**FeS assembly protein SufD (SP_0868) in Streptococcus pneumoniae**

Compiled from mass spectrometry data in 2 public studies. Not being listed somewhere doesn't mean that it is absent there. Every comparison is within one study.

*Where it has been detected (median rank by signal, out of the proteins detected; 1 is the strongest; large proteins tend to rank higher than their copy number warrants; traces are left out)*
cultured cells | #360 of 1100 (2 studies, 330 to 390)

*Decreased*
Streptococcus pneumoniae strain BHN100 cultured to exponential phase; in vivo-mimicking metal medium (IVM-CDM) vs standard CDM: 2× (n=3)
Streptococcus pneumoniae strain BHN418 cultured to exponential phase; in vivo-mimicking metal medium (IVM-CDM) vs standard CDM: 1.9× (n=3)